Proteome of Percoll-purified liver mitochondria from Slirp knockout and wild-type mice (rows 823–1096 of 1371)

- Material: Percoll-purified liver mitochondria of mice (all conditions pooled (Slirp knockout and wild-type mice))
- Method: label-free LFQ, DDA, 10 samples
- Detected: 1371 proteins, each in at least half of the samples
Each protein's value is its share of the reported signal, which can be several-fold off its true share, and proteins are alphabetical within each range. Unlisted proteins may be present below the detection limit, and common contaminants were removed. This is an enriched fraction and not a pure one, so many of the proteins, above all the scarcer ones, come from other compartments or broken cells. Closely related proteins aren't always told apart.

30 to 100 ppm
Acyl-coenzyme A thioesterase 2, mitochondrial (Acot2) [Q9QYR9]: annotated in: mitochondrion; 1-acyl-sn-glycerol-3-phosphate acyltransferase beta (Agpat2) [Q8K3K7]: annotated in: endoplasmic reticulum; Acidic leucine-rich nuclear phosphoprotein 32 family member B (Anp32b) [Q9EST5]: annotated in: nucleus; Adipocyte plasma membrane-associated protein (Apmap) [Q9D7N9]: annotated in: membrane; Endoplasmic reticulum transmembrane helix translocase (Atp13a1) [Q9EPE9]: annotated in: endoplasmic reticulum; BolA-like protein 1 (Bola1) [Q9D8S9]: annotated in: mitochondrion; BolA-like protein 3 (Bola3) [Q8CEI1]: annotated in: mitochondrion; Calmodulin-3 (Calm3/Calm2/Calm1/…) [P0DP28]: annotated in: cytoplasm and cytoskeleton; Carbonyl reductase [NADPH] 1 (Cbr1) [P48758]: annotated in: cytoplasm; Carboxylesterase 1C (Ces1c) [P23953]: annotated in: endoplasmic reticulum; Catechol O-methyltransferase domain-containing protein 1 (Comtd1) [Q8BIG7]: annotated in: membrane; Cytochrome P450, family 2, subfamily c, polypeptide 68 (Cyp2c68) [K7N6C2]; Lanosterol 14-alpha demethylase (Cyp51a1) [Q8K0C4]: annotated in: endoplasmic reticulum and microsome membrane; Nondiscriminating glutamyl-tRNA synthetase EARS2, mitochondrial (Ears2) [Q9CXJ1]: annotated in: mitochondrion; Elongation factor 2 (Eef2) [P58252]: annotated in: cytoplasm and nucleus; Acyl-CoA 6-desaturase (Fads2) [Q9Z0R9]: annotated in: endoplasmic reticulum; FAD synthase (Flad1) [Q8R123]: annotated in: cytoplasm; Vitamin K-dependent gamma-carboxylase (Ggcx) [Q9QYC7]: annotated in: endoplasmic reticulum; Histidine--tRNA ligase, mitochondrial (Hars2) [Q99KK9]: annotated in: mitochondrion; HCLS1-associated protein X-1 (Hax1) [O35387]: annotated in: mitochondrion and endoplasmic reticulum; Signal peptide peptidase (Hm13) [Q9D8V0]: annotated in: endoplasmic reticulum and membrane; 3 beta-hydroxysteroid dehydrogenase type 7 (Hsd3b7) [Q9EQC1]: annotated in: endoplasmic reticulum; Iodotyrosine deiodinase 1 (Iyd) [Q9DCX8]: annotated in: cell membrane and cytoplasmic vesicle membrane; Lysosomal alpha-mannosidase (Man2b1) [O09159]: annotated in: lysosome; Calcium uniporter protein, mitochondrial (Mcu) [Q3UMR5]: annotated in: mitochondrion.
MICOS complex subunit Mic10 (Micos10) [Q7TNS2]: annotated in: mitochondrion; Large ribosomal subunit protein bL17m (Mrpl17) [Q9D8P4]: annotated in: mitochondrion; Large ribosomal subunit protein uL18m (Mrpl18) [Q9CQL5]: annotated in: mitochondrion; Large ribosomal subunit protein uL2m (Mrpl2) [Q9D773]: annotated in: mitochondrion; Large ribosomal subunit protein bL33m (Mrpl33) [Q9CQP0]: annotated in: mitochondrion; Large ribosomal subunit protein mL49 (Mrpl49) [Q9CQ40]: annotated in: mitochondrion; Small ribosomal subunit protein mS40 (Mrps18b) [Q99N84]: annotated in: mitochondrion; Small ribosomal subunit protein uS3m (Mrps24) [Q9CQV5]: annotated in: mitochondrion; Small ribosomal subunit protein mS26 (Mrps26) [Q80ZS3]: annotated in: mitochondrion; Small ribosomal subunit protein bS6m (Mrps6) [P58064]: annotated in: mitochondrion; ATP synthase F(0) complex subunit a (Mtatp6) [P00848]: annotated in: mitochondrion; Major urinary protein 12 (Mup14) [A2CEK7]; NADH dehydrogenase [ubiquinone] 1 alpha subcomplex subunit 11 (Ndufa11) [Q9D8B4]: annotated in: mitochondrion; NADH dehydrogenase [ubiquinone] 1 beta subcomplex subunit 2, mitochondrial (Ndufb2) [Q9CPU2]: annotated in: mitochondrion; Neurolysin, mitochondrial (Nln) [Q91YP2]: annotated in: mitochondrion and cytoplasm; Proliferation-associated protein 2G4 (Pa2g4) [P50580]: annotated in: cytoplasm and nucleus; Phenazine biosynthesis-like domain-containing protein 1 (Pbld1) [Q9DCG6]; Peroxisome assembly protein 26 (Pex26) [Q8BGI5]: annotated in: peroxisome; Phosphatidylglycerophosphatase and protein-tyrosine phosphatase 1 (Ptpmt1) [Q66GT5]: annotated in: mitochondrion; Ras-related protein Rab-18 (Rab18) [P35293]: annotated in: endoplasmic reticulum and Golgi; Ras-related protein Rab-2A (Rab2a/Rab2b) [P53994]: annotated in: endoplasmic reticulum and melanosome; RDH16 family member 1 (Rdh16f1) [E9Q9P8]; Oligoribonuclease, mitochondrial (Rexo2) [Q9D8S4]: annotated in: mitochondrion and cytoplasm; Large ribosomal subunit protein eL30 (Rpl30) [P62889]: annotated in: cytoplasm; Large ribosomal subunit protein eL32 (Rpl32) [P62911]: annotated in: cytoplasm.
Large ribosomal subunit protein eL34 (Rpl34) [Q9D1R9]: annotated in: cytoplasm and cytosol; Large ribosomal subunit protein eL36 (Rpl36) [P47964]: annotated in: cytoplasm and cytosol; Large ribosomal subunit protein eL42 (Rpl36a) [P83882]: annotated in: cytoplasm; Large ribosomal subunit protein uL18 (Rpl5) [P47962]: annotated in: cytoplasm and nucleus; Phosphatidylinositol-3-phosphatase SAC1 (Sacm1l) [Q9EP69]: annotated in: endoplasmic reticulum and Golgi; Protein SCO2 homolog, mitochondrial (Sco2) [Q8VCL2]: annotated in: mitochondrion; Retinoid-inducible serine carboxypeptidase (Scpep1) [Q920A5]: annotated in: secreted; Succinate dehydrogenase assembly factor 2, mitochondrial (Sdhaf2) [Q8C6I2]: annotated in: mitochondrion; Sphingosine-1-phosphate lyase 1 (Sgpl1) [Q8R0X7]: annotated in: endoplasmic reticulum; Signal peptidase complex subunit 2 (Spcs2) [Q9CYN2]: annotated in: endoplasmic reticulum; Signal peptidase complex subunit 3 (Spcs3) [Q6ZWQ7]: annotated in: endoplasmic reticulum; Sepiapterin reductase (Spr) [Q64105]: annotated in: cytoplasm; ATP-dependent RNA helicase SUPV3L1, mitochondrial (Supv3l1) [Q80YD1]: annotated in: nucleus and mitochondrion; Threonine--tRNA ligase, mitochondrial (Tars2) [Q3UQ84]: annotated in: mitochondrion; Mitochondrial import inner membrane translocase subunit Tim17-B (Timm17b) [Q9Z0V7]: annotated in: mitochondrion; Mitochondrial import inner membrane translocase subunit Tim23 (Timm23) [Q9WTQ8]: annotated in: mitochondrion; Mitochondrial import inner membrane translocase subunit Tim29 (Timm29) [Q8BGX2]: annotated in: mitochondrion; Transmembrane emp24 domain-containing protein 2 (Tmed2) [Q9R0Q3]: annotated in: cytoplasmic vesicle membrane and cytoplasmic vesicle; tRNA methyltransferase 10 homolog C (Trmt10c) [Q3UFY8]: annotated in: mitochondrion.

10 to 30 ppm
RIKEN cDNA 2310061I04 gene (2310061I04Rik) [B8JJ66]; Alanine--tRNA ligase, mitochondrial (Aars2) [Q14CH7]: annotated in: mitochondrion; Mitochondrial potassium channel ATP-binding subunit (Abcb8) [Q9CXJ4]: annotated in: mitochondrion; Long-chain-fatty-acid--CoA ligase 4 (Acsl4) [Q9QUJ7]: annotated in: mitochondrion and peroxisome; Alpha-actinin-4 (Actn4) [P57780]: annotated in: nucleus and cytoplasm; Uncharacterized aarF domain-containing protein kinase 5 (Adck5) [Q80V03]: annotated in: membrane; AFG1-like ATPase (Afg1l) [Q3V384]: annotated in: mitochondrion; Aldehyde dehydrogenase 1A1 (Aldh1a1) [P24549]: annotated in: cytoplasm and cytosol; Cytosolic 10-formyltetrahydrofolate dehydrogenase (Aldh1l1) [Q8R0Y6]: annotated in: cytoplasm and cytosol; Apolipoprotein A-I (Apoa1) [Q00623]: annotated in: secreted.
Apolipoprotein B-100 (Apob) [E9Q414]: annotated in: cytoplasm and secreted; Beta-2-glycoprotein 1 (Apoh) [Q01339]: annotated in: secreted; ADP-ribosylation factor-like protein 8B (Arl8b/Arl8a) [Q9CQW2]: annotated in: late endosome membrane and lysosome; Armadillo repeat-containing protein 10 (Armc10) [Q9D0L7]: annotated in: endoplasmic reticulum and mitochondrion; Acid ceramidase (Asah1) [Q9WV54]: annotated in: lysosome and secreted; Aspartate dehydrogenase domain-containing protein (Aspdh) [Q9DCQ2]; Phospholipid-transporting ATPase 11C (Atp11c) [Q9QZW0]: annotated in: cell membrane and endoplasmic reticulum; Sodium/potassium-transporting ATPase subunit beta-1 (Atp1b1) [P14094]: annotated in: cell membrane and apical cell membrane; ATP synthase mitochondrial F1 complex assembly factor 2 (Atpaf2) [Q91YY4]: annotated in: mitochondrion; Carotenoid-cleaving dioxygenase, mitochondrial (Bco2) [Q99NF1]: annotated in: mitochondrion.
Mitochondrial chaperone BCS1 (Bcs1l) [Q9CZP5]: annotated in: mitochondrion; Biotinidase (Btd) [Q8CIF4]: annotated in: secreted and extracellular space; Complement component C6 (C6) [E9Q6D8]: annotated in: secreted and target cell membrane; Complement component C8 gamma chain (C8g) [Q8VCG4]: annotated in: secreted and target cell membrane; Probable cysteine--tRNA ligase, mitochondrial (Cars2) [Q8BYM8]: annotated in: mitochondrion; Mitochondrial potassium channel (Ccdc51) [Q3URS9]: annotated in: mitochondrion; Coiled-coil domain-containing protein 90B, mitochondrial (Ccdc90b) [Q8C3X2]: annotated in: mitochondrion; CDK5 regulatory subunit-associated protein 3 (Cdk5rap3) [Q99LM2]: annotated in: endoplasmic reticulum and cytoplasm; Phosphatidate cytidylyltransferase 2 (Cds2) [Q99L43]: annotated in: endoplasmic reticulum; Ceramide synthase 2 (Cers2) [Q924Z4]: annotated in: endoplasmic reticulum.
Carboxylic ester hydrolase (Ces2g) [E9PV38]; Cofilin-1 (Cfl1) [P18760]: annotated in: nucleus and cytoplasm; CDGSH iron-sulfur domain-containing protein 2 (Cisd2) [Q9CQB5]: annotated in: endoplasmic reticulum and mitochondrion; Putative lipid scramblase CLPTM1 (Clptm1) [Q8VBZ3]: annotated in: membrane; Carboxymethylenebutenolidase homolog (Cmbl) [Q8R1G2]: annotated in: cytoplasm and cytosol; Atypical kinase COQ8B, mitochondrial (Coq8b) [Q566J8]: annotated in: mitochondrion and cytoplasm; Heme A synthase COX15 (Cox15) [Q8BJ03]: annotated in: mitochondrion; Cytochrome c oxidase copper chaperone (Cox17) [P56394]: annotated in: mitochondrion and cytoplasm; Cytochrome c oxidase subunit 7A2-like, mitochondrial (Cox7a2l) [Q61387]: annotated in: mitochondrion; Ceruloplasmin (Cp) [Q61147]: annotated in: secreted.
Protein CREG1 (Creg1) [O88668]: annotated in: secreted; Protein disulfide isomerase Creld2 (Creld2) [Q9CYA0]: annotated in: endoplasmic reticulum; Dipeptidyl peptidase 1 (Ctsc) [P97821]: annotated in: lysosome; Procathepsin L (Ctsl) [P06797]: annotated in: lysosome and apical cell membrane; Cytochrome P450 CYP4F13 (Cyp4f13) [Q99N19]; Cytochrome P450 CYP4F15 (Cyp4f15) [Q99N18]; Dephospho-CoA kinase domain-containing protein (Dcakd) [Q8BHC4]; Derlin-2 (Derl2) [Q8BNI4]: annotated in: endoplasmic reticulum; Diacylglycerol O-acyltransferase 1 (Dgat1) [Q9Z2A7]: annotated in: endoplasmic reticulum; Deoxyguanosine kinase, mitochondrial (Dguok) [Q9QX60]: annotated in: mitochondrion and cytoplasm.
Delta(24)-sterol reductase (Dhcr24) [Q8VCH6]: annotated in: endoplasmic reticulum and Golgi; Dihydroorotate dehydrogenase (quinone), mitochondrial (Dhodh) [O35435]: annotated in: mitochondrion; Dipeptidyl peptidase 2 (Dpp7) [Q9ET22]: annotated in: lysosome and cytoplasmic vesicle; Ethylmalonyl-CoA decarboxylase (Echdc1) [Q9D9V3]: annotated in: cytoplasm and cytosol; Very long chain fatty acid elongase 2 (Elovl2) [Q9JLJ4]: annotated in: endoplasmic reticulum; ER membrane protein complex subunit 2 (Emc2) [Q9CRD2]: annotated in: endoplasmic reticulum; ER membrane protein complex subunit 3 (Emc3) [Q99KI3]: annotated in: endoplasmic reticulum; ER membrane protein complex subunit 8 (Emc8) [O70378]: annotated in: endoplasmic reticulum; Alpha-enolase (Eno1) [P17182]: annotated in: cytoplasm and cell membrane; Electron transfer flavoprotein regulatory factor 1 (Etfrf1) [Q91V16]: annotated in: mitochondrion.
Acyl-CoA (8-3)-desaturase (Fads1) [Q920L1]: annotated in: endoplasmic reticulum and mitochondrion; Protein FAM210A (Fam210a) [Q8BGY7]: annotated in: membrane and mitochondrion; Phenylalanine--tRNA ligase, mitochondrial (Fars2) [Q99M01]: annotated in: mitochondrion; Fructose-1,6-bisphosphatase 1 (Fbp1) [Q9QXD6]; Ferredoxin-2, mitochondrial (Fdx2) [Q9CPW2]: annotated in: mitochondrion; Bis(5'-adenosyl)-triphosphatase (Fhit) [O89106]: annotated in: cytoplasm and nucleus; Fibronectin (Fn1) [P11276]: annotated in: secreted and extracellular space; Fibronectin type-III domain-containing protein 3A (Fndc3a) [Q8BX90]: annotated in: Golgi; Glutamyl-tRNA(Gln) amidotransferase subunit B, mitochondrial (Gatb) [Q99JT1]: annotated in: mitochondrion; Lysosomal acid glucosylceramidase (Gba1) [P17439]: annotated in: lysosome.
Ganglioside GM2 activator (Gm2a) [Q60648]: annotated in: lysosome; Guanine nucleotide-binding protein G(I)/G(S)/G(T) subunit beta-2 (Gnb2) [P62880]: annotated in: cytoplasm and perinuclear region; G-rich sequence factor 1 (Grsf1) [Q8C5Q4]: annotated in: mitochondrion; H-2 class I histocompatibility antigen, D-B alpha chain (H2-D1/H2-L) [P01899]: annotated in: membrane; Holocytochrome c-type synthase (Hccs) [P53702]: annotated in: mitochondrion and membrane; Vigilin (Hdlbp) [Q8VDJ3]: annotated in: cytoplasm and nucleus; 4-hydroxyphenylpyruvate dioxygenase (Hpd) [P49429]: annotated in: cytoplasm and endoplasmic reticulum; Hemopexin (Hpx) [Q91X72]: annotated in: secreted; 3-keto-steroid reductase/17-beta-hydroxysteroid dehydrogenase 7 (Hsd17b7) [O88736]: annotated in: endoplasmic reticulum; Isopentenyl-diphosphate Delta-isomerase 1 (Idi1) [P58044]: annotated in: peroxisome.
Ras GTPase-activating-like protein IQGAP2 (Iqgap2) [Q3UQ44]; Kininogen-1 (Kng1) [O08677]: annotated in: secreted and extracellular space; Keratin, type II cytoskeletal 8 (Krt8) [P11679]: annotated in: cytoplasm and nucleus; Probable leucine--tRNA ligase, mitochondrial (Lars2) [Q8VDC0]: annotated in: mitochondrion; Lipid droplet-associated hydrolase (Ldah) [Q8BVA5]: annotated in: lipid droplet and endoplasmic reticulum; Galectin-3-binding protein (Lgals3bp) [Q07797]: annotated in: secreted and extracellular space; Legumain (Lgmn) [O89017]: annotated in: lysosome; Lipoyl amidotransferase LIPT1, mitochondrial (Lipt1) [Q8VCM4]: annotated in: mitochondrion; Lipase maturation factor 1 (Lmf1) [Q3U3R4]: annotated in: endoplasmic reticulum; Lysophospholipid acyltransferase 5 (Lpcat3) [Q91V01]: annotated in: endoplasmic reticulum.
Alpha-2-macroglobulin receptor-associated protein (Lrpap1) [P55302]: annotated in: rough endoplasmic reticulum lumen and endoplasmic reticulum; Dolichyl-diphosphooligosaccharide--protein glycosyltransferase subunit MAGT1 (Magt1) [Q9CQY5]: annotated in: cell membrane and endoplasmic reticulum; E3 ubiquitin-protein ligase MARCHF5 (Marchf5) [Q3KNM2]: annotated in: mitochondrion and endoplasmic reticulum; Mannose-binding protein C (Mbl2) [P41317]: annotated in: secreted; Mitochondrial fission factor (Mff) [Q6PCP5]: annotated in: mitochondrion and peroxisome; Glutathione S-transferase 3, mitochondrial (Mgst3) [Q9CPU4]: annotated in: mitochondrion; Melanoma inhibitory activity protein 2 (Mia2) [Q91ZV0]: annotated in: endoplasmic reticulum; Transport and Golgi organization protein 1 homolog (Mia3) [Q8BI84]: annotated in: endoplasmic reticulum; Mitoguardin 2 (Miga2) [Q8BK03]: annotated in: mitochondrion; ER membrane protein complex subunit 5 (Mmgt1) [Q8K273]: annotated in: endoplasmic reticulum and Golgi.
Mannose-P-dolichol utilization defect 1 protein (Mpdu1) [Q9R0Q9]: annotated in: membrane; Mitochondrial inner membrane protein Mpv17 (Mpv17) [P19258]: annotated in: mitochondrion; Large ribosomal subunit protein uL10m (Mrpl10) [Q3TBW2]: annotated in: mitochondrion; Large ribosomal subunit protein uL14m (Mrpl14) [Q9D1I6]: annotated in: mitochondrion; Large ribosomal subunit protein uL16m (Mrpl16) [Q99N93]: annotated in: mitochondrion; Large ribosomal subunit protein bL21m (Mrpl21) [Q9D1N9]: annotated in: mitochondrion; Large ribosomal subunit protein uL22m (Mrpl22) [Q8BU88]: annotated in: mitochondrion; Large ribosomal subunit protein uL24m (Mrpl24) [Q9CQ06]: annotated in: mitochondrion; Large ribosomal subunit protein bL27m (Mrpl27) [Q99N92]: annotated in: mitochondrion; Large ribosomal subunit protein uL29m (Mrpl47) [Q8K2Y7]: annotated in: mitochondrion.
Large ribosomal subunit protein mL52 (Mrpl52) [Q9D0Y8]: annotated in: mitochondrion; Large ribosomal subunit protein mL53 (Mrpl53) [Q9D1H8]: annotated in: mitochondrion; Large ribosomal subunit protein mL55 (Mrpl55) [Q9CZ83]: annotated in: mitochondrion; Small ribosomal subunit protein uS14m (Mrps14) [Q9CR88]: annotated in: mitochondrion; Small ribosomal subunit protein uS15m (Mrps15) [Q9DC71]: annotated in: mitochondrion; Large ribosomal subunit protein mL66 (Mrps18a) [Q99N85]: annotated in: mitochondrion; Methionine-R-sulfoxide reductase B2, mitochondrial (Msrb2) [Q78J03]: annotated in: mitochondrion; Mitochondrial carrier homolog 1 (Mtch1) [Q791T5]: annotated in: mitochondrion; Mitochondrial fission process protein 1 (Mtfp1) [Q9CRB8]: annotated in: mitochondrion; Mitochondrial fission regulator 1-like (Mtfr1l) [Q9CWE0]: annotated in: mitochondrion.
Translation initiation factor IF-3, mitochondrial (Mtif3) [Q9CZD5]: annotated in: mitochondrion; Poly(A) RNA polymerase, mitochondrial (Mtpap) [Q9D0D3]: annotated in: cytoplasm and mitochondrion; Murinoglobulin-2 (Mug2) [P28666]: annotated in: secreted; Alpha-N-acetylgalactosaminidase (Naga) [Q9QWR8]: annotated in: lysosome; Asparaginyl-tRNA synthetase (Nars2) [Q8BGV0]: annotated in: mitochondrion; N-acetyltransferase 8F1 (Nat8f1) [Q9JIZ0]: annotated in: membrane; Protein arginine methyltransferase NDUFAF7, mitochondrial (Ndufaf7) [Q9CWG8]: annotated in: mitochondrion; NADH dehydrogenase [ubiquinone] 1 beta subcomplex subunit 1 (Ndufb1) [P0DN34]: annotated in: mitochondrion; Protein NipSnap homolog 2 (Nipsnap2) [O55126]: annotated in: mitochondrion and cytoplasm; Nucleoside diphosphate kinase 3 (Nme3) [Q9WV85]: annotated in: mitochondrion and cytoplasm.
NPC intracellular cholesterol transporter 2 (Npc2) [Q9Z0J0]: annotated in: secreted and endoplasmic reticulum; Mitochondrial inner membrane protein OXA1L (Oxa1l) [Q8BGA9]: annotated in: mitochondrion; Oxidoreductase NAD-binding domain-containing protein 1 (Oxnad1) [Q8VE38]; Presenilin-associated rhomboid-like protein, mitochondrial (Parl) [Q5XJY4]: annotated in: mitochondrion and nucleus; [Pyruvate dehydrogenase (acetyl-transferring)] kinase isozyme 1, mitochondrial (Pdk1) [Q8BFP9]: annotated in: mitochondrion; [Pyruvate dehydrogenase [acetyl-transferring]]-phosphatase 2, mitochondrial (Pdp2) [Q504M2]: annotated in: mitochondrion; Peroxisomal membrane protein 11B (Pex11b) [Q9Z210]: annotated in: peroxisome; Peroxisome assembly protein 12 (Pex12) [Q8VC48]: annotated in: peroxisome; Serine/threonine-protein phosphatase PGAM5, mitochondrial (Pgam5) [Q8BX10]: annotated in: mitochondrion; Membrane-associated progesterone receptor component 2 (Pgrmc2) [Q80UU9]: annotated in: membrane and nucleus.
Phosphatidylserine decarboxylase proenzyme, mitochondrial (Pisd) [Q8BSF4]: annotated in: mitochondrion and cytoplasm; Phospholipase B-like 1 (Plbd1) [Q8VCI0]: annotated in: lysosome; Pyridoxine-5'-phosphate oxidase (Pnpo) [Q91XF0]; Guanine nucleotide-exchange factor SEC12 (Preb) [Q9WUQ2]: annotated in: endoplasmic reticulum and nucleus; Peptidyl-tRNA hydrolase 2, mitochondrial (Ptrh2) [Q8R2Y8]: annotated in: mitochondrion; Ras-related protein Rab-10 (Rab10) [P61027]: annotated in: cytoplasmic vesicle membrane and Golgi; Ras-related protein Rab-5C (Rab5c) [P35278]: annotated in: cell membrane and early endosome membrane; Ras-related protein Rab-6A (Rab6a/Rab6b) [P35279]: annotated in: Golgi and cytoplasmic vesicle; Probable arginine--tRNA ligase, mitochondrial (Rars2) [Q3U186]: annotated in: mitochondrion; Retinol dehydrogenase 11 (Rdh11) [Q9QYF1]: annotated in: endoplasmic reticulum.
Radixin (Rdx) [P26043]: annotated in: cell membrane and cytoplasm; All-trans-retinol 13,14-reductase (Retsat) [Q64FW2]: annotated in: endoplasmic reticulum; Transforming protein RhoA (Rhoa/Rhoc) [Q9QUI0]: annotated in: cell membrane and cytoplasm; Required for meiotic nuclear division protein 1 homolog (Rmnd1) [Q8CI78]: annotated in: mitochondrion; Reactive oxygen species modulator 1 (Romo1) [P60603]: annotated in: mitochondrion; Large ribosomal subunit protein eL20 (Rpl18a) [P62717]: annotated in: cytoplasm; Serine--tRNA ligase, mitochondrial (Sars2) [Q9JJL8]: annotated in: mitochondrion; Stromal cell-derived factor 2-like protein 1 (Sdf2l1) [Q9ESP1]: annotated in: endoplasmic reticulum; Succinate dehydrogenase assembly factor 4, mitochondrial (Sdhaf4) [Q8BTE0]: annotated in: mitochondrion; Epimerase family protein SDR39U1 (Sdr39u1) [Q5M8N4].
Signal peptidase complex catalytic subunit SEC11A (Sec11a) [Q9R0P6]: annotated in: endoplasmic reticulum; Selenoprotein F (Selenof) [Q9ERR7]: annotated in: endoplasmic reticulum; Serine hydrolase-like protein (Serhl) [Q9EPB5]: annotated in: cytoplasm and perinuclear region; Alpha-1-antitrypsin 1-5 (Serpina1e) [Q00898]: annotated in: secreted; Antithrombin-III (Serpinc1) [P32261]: annotated in: secreted and extracellular space; Sigma non-opioid intracellular receptor 1 (Sigmar1) [O55242]: annotated in: nucleus and cytoplasmic vesicle; NAD-dependent protein deacetylase sirtuin-3 (Sirt3) [Q8R104]: annotated in: mitochondrion and cytoplasm; Mitochondrial adenyl nucleotide antiporter SLC25A25 (Slc25a25) [A2ASZ8]: annotated in: mitochondrion; Solute carrier family 35 (UDP-N-acetylglucosamine (UDP-GlcNAc) transporter), member 3 (Slc35a3) [E9Q3V2]; Sodium-coupled neutral amino acid transporter 3 (Slc38a3) [Q9DCP2]: annotated in: cell membrane and basolateral cell membrane.
Solute carrier family 22 member 18 (Slc67a1) [Q78KK3]: annotated in: apical cell membrane; Solute carrier organic anion transporter family member 1A1 (Slco1a1) [Q9QXZ6]: annotated in: basolateral cell membrane; Solute carrier organic anion transporter family member 1B2 (Slco1b2) [Q9JJL3]: annotated in: cell membrane; Starch-binding domain-containing protein 1 (Stbd1) [Q8C7E7]: annotated in: preautophagosomal structure membrane and endoplasmic reticulum; Stromal interaction molecule 1 (Stim1) [P70302]: annotated in: cell membrane and endoplasmic reticulum; Dolichyl-diphosphooligosaccharide--protein glycosyltransferase subunit STT3B (Stt3b) [Q3TDQ1]: annotated in: endoplasmic reticulum; V-type proton ATPase subunit a (Tcirg1) [Q9JHF5]; Transcription elongation factor, mitochondrial (Tefm) [Q5SSK3]: annotated in: mitochondrion; Dimethyladenosine transferase 1, mitochondrial (Tfb1m) [Q8JZM0]: annotated in: mitochondrion; Complex I assembly factor TIMMDC1, mitochondrial (Timmdc1) [Q8BUY5]: annotated in: mitochondrion.
Talin-1 (Tln1) [P26039]: annotated in: cell projection and ruffle membrane; Delta(14)-sterol reductase TM7SF2 (Tm7sf2) [Q71KT5]: annotated in: endoplasmic reticulum and microsome membrane; Transmembrane 9 superfamily member 3 (Tm9sf3) [Q9ET30]: annotated in: membrane; Bax inhibitor 1 (Tmbim6) [Q9D2C7]: annotated in: endoplasmic reticulum; Calcium load-activated calcium channel (Tmco1) [Q921L3]: annotated in: endoplasmic reticulum and Golgi; Transmembrane emp24 domain-containing protein 4 (Tmed4) [Q8R1V4]: annotated in: endoplasmic reticulum; Transmembrane emp24 domain-containing protein 7 (Tmed7) [E9Q7G1]; Transmembrane protein 177 (Tmem177) [Q8BPE4]: annotated in: mitochondrion; Transmembrane protein 33 (Tmem33) [Q9CR67]: annotated in: endoplasmic reticulum and melanosome; Mitochondrial import receptor subunit TOM20 homolog (Tomm20) [Q9DCC8]: annotated in: mitochondrion.
Torsin-1A-interacting protein 2 (Tor1aip2) [Q8BYU6]: annotated in: endoplasmic reticulum and nucleus; Triosephosphate isomerase (Tpi1) [P17751]: annotated in: cytoplasm; Mitochondrial tRNA-specific 2-thiouridylase 1 (Trmu) [Q9DAT5]: annotated in: mitochondrion; Thiosulfate sulfurtransferase/rhodanese-like domain-containing protein 3 (Tstd3) [Q9D0B5]; Tubulin alpha-4A chain (Tuba4a) [P68368]: annotated in: cytoplasm and cytoskeleton; Tubulin beta-4B chain (Tubb4b) [P68372]: annotated in: cytoplasm and cytoskeleton; Thioredoxin domain-containing protein 12 (Txndc12) [Q9CQU0]: annotated in: endoplasmic reticulum; Ubiquitin-fold modifier 1 (Ufm1) [P61961]: annotated in: nucleus and cytoplasm; Ufm1-specific protease 2 (Ufsp2) [Q99K23]: annotated in: endoplasmic reticulum and cytoplasm; UDP-glucuronosyltransferase 3A1 (Ugt3a1) [Q3UP75]: annotated in: membrane.
Ubiquinol-cytochrome c reductase complex assembly factor 2 (Uqcc2) [Q9CQY6]: annotated in: mitochondrion; Transitional endoplasmic reticulum ATPase (Vcp) [Q01853]: annotated in: cytoplasm and cytosol; Vitronectin (Vtn) [P29788]: annotated in: secreted and extracellular space; 14-3-3 protein zeta/delta (Ywhaz) [P63101]: annotated in: cytoplasm and melanosome; CAAX prenyl protease 1 homolog (Zmpste24) [Q80W54]: annotated in: endoplasmic reticulum and nucleus.